**5-Methyl-5,6-dihydrouracil**

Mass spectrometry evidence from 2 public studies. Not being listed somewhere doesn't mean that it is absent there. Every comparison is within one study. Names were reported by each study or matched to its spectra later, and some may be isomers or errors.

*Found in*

• blood serum (Homo sapiens); 1 study
• small intestine lumen (microbial community with Homo sapiens); 1 study
• stool (microbial community with Homo sapiens); 1 study